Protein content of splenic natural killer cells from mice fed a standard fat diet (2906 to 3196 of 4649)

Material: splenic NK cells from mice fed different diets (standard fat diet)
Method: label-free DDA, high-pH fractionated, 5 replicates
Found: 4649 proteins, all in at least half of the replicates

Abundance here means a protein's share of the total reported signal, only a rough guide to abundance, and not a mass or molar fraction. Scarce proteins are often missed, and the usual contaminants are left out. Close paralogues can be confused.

Thtpa [Q8JZL3]: 7.7 ppm; Flad1 [Q8R123]: 7.7 ppm, found in 4 of 5; Strbp [Q91WM1]: 7.7 ppm, found in 4 of 5; Dstn [Q9R0P5]: 7.7 ppm, found in 4 of 5; Ubr1 [O70481]: 7.7 ppm, found in 4 of 5; Scpep1 [Q920A5]: 7.7 ppm; Cactin [Q9CS00]: 7.7 ppm, found in 4 of 5; Kri1 [Q8VDQ9]: 7.7 ppm, found in 4 of 5; Ssh1 [Q76I79]: 7.7 ppm; Akt1 [P31750]: 7.7 ppm, found in 4 of 5; Akr7a2 [Q8CG76]: 7.6 ppm, found in 4 of 5; Ythdc1 [E9Q5K9]: 7.6 ppm; Mier1 [Q5UAK0]: 7.6 ppm, found in 4 of 5; Setd3 [Q91WC0]: 7.6 ppm, found in 4 of 5; Asap1 [Q9QWY8]: 7.6 ppm; Riok3 [Q9DBU3]: 7.6 ppm, found in 4 of 5; Hist2h2aa1/H2ac20 [Q6GSS7]: 7.6 ppm, found in 4 of 5; Dpysl5 [Q9EQF6]: 7.5 ppm, found in 4 of 5; Trappc4 [Q9ES56]: 7.5 ppm; Sik3 [Q6P4S6]: 7.5 ppm, found in 4 of 5; Ranbp10 [Q6VN19]: 7.5 ppm, found in 4 of 5; Vamp7 [P70280]: 7.5 ppm; Tubgcp2 [Q921G8]: 7.5 ppm, found in 4 of 5.
Gk/Gk2 [Q64516]: 7.5 ppm, found in 4 of 5; Ralbp1 [Q62172]: 7.5 ppm, found in 4 of 5; Vps18 [Q8R307]: 7.4 ppm, found in 4 of 5; Cyth1 [Q9QX11]: 7.4 ppm, found in 4 of 5; Nedd1 [P33215]: 7.4 ppm; Wdr70 [Q3TWF6]: 7.4 ppm, found in 4 of 5; Tm6sf1 [P58749]: 7.4 ppm, found in 4 of 5; Vipas39 [Q8BGQ1]: 7.4 ppm; Dennd1c [Q8CFK6]: 7.4 ppm; Ascc3 [E9PZJ8]: 7.4 ppm; Smc1b [Q920F6]: 7.4 ppm, found in 4 of 5; Mbd1 [Q9Z2E2]: 7.4 ppm; Dynlt1 [P51807]: 7.3 ppm, found in 4 of 5; Rrs1 [Q9CYH6]: 7.3 ppm, found in 4 of 5; Fam193a [Q8CGI1]: 7.3 ppm; Fam133b [Q9CVI2]: 7.3 ppm, found in 4 of 5; Ngdn [Q9DB96]: 7.3 ppm, found in 4 of 5; Sap30l [Q5SQF8]: 7.3 ppm, found in 4 of 5; Pex19 [Q8VCI5]: 7.3 ppm, found in 4 of 5; Hibadh [Q99L13]: 7.3 ppm; Washc2 [Q6PGL7]: 7.3 ppm; Osbpl5 [Q9ER64]: 7.3 ppm; Trim12a [Q99PQ1]: 7.3 ppm.
Tbc1d10b [Q8BHL3]: 7.3 ppm, found in 4 of 5; Meaf6 [Q2VPQ9]: 7.3 ppm, found in 4 of 5; Acyp1 [P56376]: 7.2 ppm; Pom121 [Q8K3Z9]: 7.2 ppm, found in 4 of 5; Metap1 [Q8BP48]: 7.2 ppm, found in 4 of 5; Ncr1 [Q8C567]: 7.2 ppm; Fcho2 [Q3UQN2]: 7.2 ppm, found in 4 of 5; Msi2 [Q920Q6]: 7.2 ppm; Nob1 [Q8BW10]: 7.2 ppm, found in 4 of 5; Hycc1 [Q6P9N1]: 7.2 ppm, found in 4 of 5; Chuk [Q60680]: 7.2 ppm, found in 4 of 5; Rufy1 [Q8BIJ7]: 7.2 ppm, found in 4 of 5; Maz [P56671]: 7.2 ppm, found in 4 of 5; Ppp2r5c [Q60996]: 7.2 ppm; Tbc1d5 [Q80XQ2]: 7.2 ppm, found in 4 of 5; Ncln [Q8VCM8]: 7.1 ppm, found in 4 of 5; Coq8b [Q566J8]: 7.1 ppm, found in 3 of 5; Snrnp27 [Q8K194]: 7.1 ppm, found in 4 of 5; Asf1a [Q9CQE6]: 7.1 ppm, found in 4 of 5; Nudt21 [Q9CQF3]: 7.1 ppm; Ddx24 [Q9ESV0]: 7.1 ppm; Mmut [P16332]: 7.1 ppm, found in 4 of 5; Col3a1 [P08121]: 7.1 ppm.
Mad2l1 [Q9Z1B5]: 7.1 ppm, found in 4 of 5; Taf5 [Q8C092]: 7.1 ppm, found in 4 of 5; Surf1 [P09925]: 7.1 ppm, found in 4 of 5; Mphosph6 [Q9D1Q1]: 7.1 ppm; Nrf1 [Q9WU00]: 7.1 ppm; Ttc1 [Q91Z38]: 7.1 ppm, found in 4 of 5; Surf2 [P09926]: 7 ppm, found in 4 of 5; Lpcat3 [Q91V01]: 7 ppm, found in 4 of 5; Rnaset2b/Rnaset2a [C0HKG6]: 7 ppm; Nfu1 [Q9QZ23]: 7 ppm; Cisd3 [B1AR13]: 7 ppm; Ccdc137 [Q8R0K4]: 7 ppm, found in 4 of 5; Spty2d1 [Q68FG3]: 7 ppm, found in 4 of 5; Etnk1 [Q9D4V0]: 7 ppm; Ctss [O70370]: 7 ppm; Dennd4c [A6H8H2]: 6.9 ppm, found in 4 of 5; Gga3 [Q8BMI3]: 6.9 ppm, found in 4 of 5; Aarsd1 [Q3THG9]: 6.9 ppm, found in 4 of 5; Cmss1 [Q9CZT6]: 6.9 ppm; Nab1 [Q61122]: 6.9 ppm, found in 4 of 5; Nras [P08556]: 6.9 ppm, found in 4 of 5; Nol10 [Q5RJG1]: 6.9 ppm, found in 4 of 5; Naa35 [Q6PHQ8]: 6.9 ppm, found in 4 of 5.
Tbrg4 [Q91YM4]: 6.9 ppm, found in 4 of 5; Smarcad1 [Q04692]: 6.9 ppm, found in 4 of 5; Srsf9 [Q9D0B0]: 6.9 ppm, found in 4 of 5; Impa2 [Q91UZ5]: 6.9 ppm, found in 4 of 5; Nup188 [Q6ZQH8]: 6.9 ppm, found in 4 of 5; Cep170 [Q6A065]: 6.8 ppm, found in 4 of 5; Mtr [A6H5Y3]: 6.8 ppm; Eipr1 [Q8K0G5]: 6.8 ppm, found in 4 of 5; Arfgef2 [A2A5R2]: 6.8 ppm, found in 4 of 5; Q8K039 (Uncharacterized protein KIAA1143 homolog): 6.8 ppm; Chsy1 [Q6ZQ11]: 6.8 ppm, found in 4 of 5; Sec11c [Q9D8V7]: 6.8 ppm, found in 3 of 5; Gstt2 [Q61133]: 6.8 ppm, found in 4 of 5; Ppcs [Q8VDG5]: 6.8 ppm, found in 4 of 5; Tnfrsf1b [P25119]: 6.8 ppm; Utp6 [Q8VCY6]: 6.8 ppm, found in 4 of 5; Hsd17b8 [P50171]: 6.7 ppm, found in 4 of 5; Plcb2 [A3KGF7]: 6.7 ppm, found in 4 of 5; Prkrip1 [Q9CWV6]: 6.7 ppm, found in 4 of 5; Sdf4 [Q61112]: 6.7 ppm; Uqcrb [Q9D855]: 6.7 ppm, found in 4 of 5; Rnaseh2a [Q9CWY8]: 6.7 ppm, found in 4 of 5; Utp3 [Q9JI13]: 6.7 ppm, found in 4 of 5.
Gmpr2 [Q99L27]: 6.7 ppm, found in 4 of 5; Vti1b [O88384]: 6.7 ppm, found in 4 of 5; Gnpnat1 [Q9JK38]: 6.7 ppm, found in 4 of 5; Prim2 [P33610]: 6.7 ppm, found in 4 of 5; Gemin5 [Q8BX17]: 6.7 ppm, found in 4 of 5; Trappc3 [O55013]: 6.7 ppm, found in 4 of 5; Grpel1 [Q99LP6]: 6.7 ppm; Ndufa6 [Q9CQZ5]: 6.7 ppm; Rfc3 [Q8R323]: 6.7 ppm, found in 4 of 5; Fhit [O89106]: 6.6 ppm, found in 4 of 5; Rbm33 [Q9CXK9]: 6.6 ppm, found in 4 of 5; Pin4 [Q9CWW6]: 6.6 ppm, found in 3 of 5; Phf23 [Q8BSN5]: 6.6 ppm; Top2a [Q01320]: 6.6 ppm; Wls [Q6DID7]: 6.6 ppm, found in 4 of 5; Get4 [Q9D1H7]: 6.6 ppm; Cdk7 [Q03147]: 6.6 ppm, found in 4 of 5; Sipa1l1 [Q8C0T5]: 6.6 ppm, found in 4 of 5; Rnf14 [Q9JI90]: 6.6 ppm; Casp7 [P97864]: 6.6 ppm, found in 4 of 5; Ptp4a2 [O70274]: 6.6 ppm, found in 4 of 5; Engase [Q8BX80]: 6.6 ppm, found in 4 of 5; Ttc38 [A3KMP2]: 6.5 ppm, found in 4 of 5.
Ints10 [Q8K2A7]: 6.5 ppm, found in 4 of 5; Nubp1 [Q9R060]: 6.5 ppm, found in 3 of 5; Cd2ap [Q9JLQ0]: 6.5 ppm, found in 4 of 5; Spg21 [Q9CQC8]: 6.5 ppm, found in 4 of 5; Tacc1 [Q6Y685]: 6.5 ppm; Fhip2a [Q8CDM8]: 6.5 ppm; Gbp5 [Q8CFB4]: 6.5 ppm, found in 4 of 5; Gpatch11 [Q3UFS4]: 6.5 ppm, found in 4 of 5; Pcbd2 [Q9CZL5]: 6.5 ppm, found in 4 of 5; Cic [Q924A2]: 6.5 ppm, found in 4 of 5; Mcu [Q3UMR5]: 6.5 ppm, found in 4 of 5; Cluh [Q5SW19]: 6.5 ppm, found in 4 of 5; Tbc1d9b [Q5SVR0]: 6.4 ppm, found in 4 of 5; Arih2 [Q9Z1K6]: 6.4 ppm, found in 4 of 5; Smad4 [P97471]: 6.4 ppm, found in 4 of 5; Acot8 [P58137]: 6.4 ppm, found in 4 of 5; Chd1l [Q9CXF7]: 6.4 ppm, found in 4 of 5; Notch2 [O35516]: 6.4 ppm, found in 4 of 5; Apip [Q9WVQ5]: 6.4 ppm, found in 4 of 5; Ncald [Q91X97]: 6.4 ppm, found in 4 of 5; Ppp1r14b [Q62084]: 6.4 ppm; Gopc [Q8BH60]: 6.4 ppm, found in 4 of 5; Fsip2 [A2ARZ3]: 6.4 ppm, found in 4 of 5.
Rassf1 [Q99MK9]: 6.4 ppm, found in 4 of 5; Polr1d [P97304]: 6.4 ppm; Arhgef3/Net1 [Q91X46]: 6.4 ppm, found in 3 of 5; Dennd1b [Q3U1T9]: 6.4 ppm, found in 4 of 5; Trmt2a [Q8BNV1]: 6.4 ppm, found in 4 of 5; Aftph [Q80WT5]: 6.4 ppm; Ppip5k2 [Q6ZQB6]: 6.4 ppm, found in 4 of 5; Rif1 [Q6PR54]: 6.4 ppm, found in 4 of 5; Cep135 [Q6P5D4]: 6.4 ppm; Praf2 [Q9JIG8]: 6.3 ppm, found in 4 of 5; Gss [P51855]: 6.3 ppm, found in 4 of 5; Emc4 [Q9CZX9]: 6.3 ppm, found in 4 of 5; Ints8 [Q80V86]: 6.3 ppm; Ddx49 [Q4FZF3]: 6.3 ppm, found in 4 of 5; Slc25a46 [Q9CQS4]: 6.3 ppm, found in 4 of 5; Brd3 [Q8K2F0]: 6.3 ppm, found in 4 of 5; Senp1 [P59110]: 6.3 ppm, found in 4 of 5; Arb2a [Q3TNH5]: 6.3 ppm; Tamm41 [Q3TUH1]: 6.3 ppm, found in 4 of 5; Mtarc2 [Q922Q1]: 6.3 ppm, found in 4 of 5; Fndc3a [Q8BX90]: 6.3 ppm; Ighg/Ighg2a [P01863]: 6.3 ppm; Pola1 [P33609]: 6.2 ppm, found in 4 of 5.
Uqcrh [P99028]: 6.2 ppm, found in 4 of 5; Ahcyl2 [Q68FL4]: 6.2 ppm, found in 4 of 5; Inpp5k [Q8C5L6]: 6.2 ppm, found in 4 of 5; Mms19 [Q9D071]: 6.2 ppm, found in 4 of 5; Tab1 [Q8CF89]: 6.2 ppm, found in 4 of 5; Gtf2e2 [Q9D902]: 6.2 ppm, found in 4 of 5; Ifi211/Ifi205a [P0DOV1]: 6.2 ppm, found in 4 of 5; Fbxo22 [Q78JE5]: 6.2 ppm, found in 4 of 5; Ddx10 [Q80Y44]: 6.2 ppm, found in 4 of 5; Ctsc [P97821]: 6.2 ppm, found in 4 of 5; Trim56 [Q80VI1]: 6.2 ppm; Fgfr1op2 [Q9CRA9]: 6.2 ppm, found in 4 of 5; Yif1b [Q9CX30]: 6.2 ppm, found in 4 of 5; Trmt1l [A2RSY6]: 6.2 ppm, found in 4 of 5; Syne1 [Q6ZWR6]: 6.2 ppm, found in 4 of 5; Stx11 [Q9D3G5]: 6.2 ppm; Tgs1 [Q923W1]: 6.2 ppm, found in 4 of 5; Kmt2a [P55200]: 6.2 ppm, found in 4 of 5; Flnb [Q80X90]: 6.2 ppm, found in 4 of 5; Ubac2 [Q8R1K1]: 6.2 ppm, found in 4 of 5; Slc7a1 [Q09143]: 6.2 ppm; Smarcd1 [Q61466]: 6.2 ppm, found in 4 of 5; Sdad1 [Q80UZ2]: 6.2 ppm.
Eif1ad [Q3THJ3]: 6.1 ppm, found in 4 of 5; Tnpo2 [Q99LG2]: 6.1 ppm, found in 4 of 5; Pdlim2 [Q8R1G6]: 6.1 ppm, found in 4 of 5; Helz2 [E9QAM5]: 6.1 ppm, found in 4 of 5; Dhrs7b [Q99J47]: 6.1 ppm, found in 4 of 5; Paat [Q9D2Q3]: 6.1 ppm, found in 3 of 5; Chm [Q9QXG2]: 6.1 ppm, found in 4 of 5; Itm2b [O89051]: 6 ppm; Fry [E9Q8I9]: 6 ppm, found in 4 of 5; Gsto1 [O09131]: 6 ppm, found in 4 of 5; Gimap6 [Q8K349]: 6 ppm, found in 4 of 5; Rps19bp1 [Q8C6B9]: 6 ppm, found in 4 of 5; Ubash3a [Q3V3E1]: 6 ppm, found in 4 of 5; Stard10 [Q9JMD3]: 6 ppm; Agpat2 [Q8K3K7]: 6 ppm, found in 4 of 5; Cwf19l2 [Q8BG79]: 6 ppm, found in 4 of 5; Vps28 [Q9D1C8]: 6 ppm, found in 4 of 5; Rmdn3 [Q3UJU9]: 6 ppm; Med4 [Q9CQA5]: 6 ppm, found in 4 of 5; Ndrg1 [Q62433]: 6 ppm, found in 4 of 5; Las1l [A2BE28]: 6 ppm, found in 4 of 5; Lrrc7 [Q80TE7]: 5.9 ppm, found in 4 of 5; Tradd [Q3U0V2]: 5.9 ppm, found in 4 of 5.
Sulf2 [Q8CFG0]: 5.9 ppm, found in 4 of 5; Ube4b [Q9ES00]: 5.9 ppm, found in 4 of 5; Ghitm [Q91VC9]: 5.9 ppm, found in 4 of 5; Znfx1 [Q8R151]: 5.9 ppm, found in 4 of 5; Ubxn6 [Q99PL6]: 5.9 ppm, found in 4 of 5; Pi4kb [Q8BKC8]: 5.9 ppm, found in 4 of 5; Usp10 [P52479]: 5.9 ppm; Cog4 [Q8R1U1]: 5.9 ppm, found in 4 of 5; Tapt1 [Q4VBD2]: 5.9 ppm; Gtf2a2 [Q80ZM7]: 5.9 ppm, found in 4 of 5; Ezh1 [P70351]: 5.9 ppm, found in 4 of 5; Mfn2 [Q80U63]: 5.9 ppm, found in 4 of 5; Rrp1 [P56183]: 5.9 ppm, found in 4 of 5; Pbxip1 [Q3TVI8]: 5.8 ppm, found in 4 of 5; Atp5f1d [Q9D3D9]: 5.8 ppm, found in 4 of 5; Atp11c [Q9QZW0]: 5.8 ppm; Tasor [Q69ZR9]: 5.8 ppm, found in 4 of 5; Parg [O88622]: 5.8 ppm; Map3k7 [Q62073]: 5.8 ppm, found in 4 of 5; Cops7a [Q9CZ04]: 5.8 ppm, found in 4 of 5; Brd8 [Q8R3B7]: 5.8 ppm, found in 4 of 5; Mrrf [Q9D6S7]: 5.8 ppm, found in 4 of 5; Gnl3l [Q6PGG6]: 5.8 ppm, found in 4 of 5.
Noc4l [Q8BHY2]: 5.8 ppm, found in 4 of 5; Rmc1 [Q8VC42]: 5.8 ppm, found in 4 of 5; Fbll1 [Q80WS3]: 5.8 ppm, found in 4 of 5; Actr10 [Q9QZB7]: 5.8 ppm, found in 4 of 5; Ehbp1l1 [Q99MS7]: 5.8 ppm, found in 4 of 5; Eurl [Q9D7G4]: 5.8 ppm, found in 4 of 5; Sap130 [Q8BIH0]: 5.8 ppm, found in 4 of 5; Lsm3 [P62311]: 5.8 ppm, found in 4 of 5; Brox [Q8K2Q7]: 5.8 ppm, found in 4 of 5; Ccdc43 [Q9CR29]: 5.8 ppm; Mrpl15 [Q9CPR5]: 5.8 ppm, found in 4 of 5; Ddx3y [Q62095]: 5.8 ppm, found in 3 of 5; Bcl2 [P10417]: 5.8 ppm, found in 4 of 5; Trmt10c [Q3UFY8]: 5.7 ppm, found in 4 of 5; Ccdc22 [Q9JIG7]: 5.7 ppm, found in 4 of 5; Dcaf13 [Q6PAC3]: 5.7 ppm, found in 4 of 5; Tbc1d13 [Q8R3D1]: 5.7 ppm, found in 4 of 5; Madd [Q80U28]: 5.7 ppm, found in 4 of 5; Ccdc86 [Q9JJ89]: 5.7 ppm; Rbm4 [Q8C7Q4]: 5.7 ppm, found in 4 of 5; Bcl10 [Q9Z0H7]: 5.7 ppm, found in 4 of 5; Pgam5 [Q8BX10]: 5.6 ppm, found in 4 of 5; Eif2d [Q61211]: 5.6 ppm, found in 4 of 5.
Mecr [Q9DCS3]: 5.6 ppm, found in 4 of 5; Psmb5 [O55234]: 5.6 ppm, found in 4 of 5; Nop53 [Q8BK35]: 5.6 ppm, found in 4 of 5; Mrpl19 [Q9D338]: 5.6 ppm, found in 4 of 5; Pogz [Q8BZH4]: 5.6 ppm, found in 4 of 5; Mtnd4 [P03911]: 5.6 ppm, found in 4 of 5; Ccdc88c [Q6VGS5]: 5.6 ppm, found in 4 of 5; Cmip [Q9D486]: 5.6 ppm, found in 4 of 5; Plgrkt [Q9D3P8]: 5.6 ppm; Atg16l1 [Q8C0J2]: 5.6 ppm, found in 4 of 5; Baiap2 [Q8BKX1]: 5.6 ppm, found in 4 of 5; Q8C5K5 (Uncharacterized protein CXorf38 homolog): 5.6 ppm, found in 4 of 5; Nip7 [Q9CXK8]: 5.6 ppm, found in 4 of 5; Camk1d [Q8BW96]: 5.6 ppm, found in 4 of 5; Gsn [P13020]: 5.5 ppm, found in 4 of 5.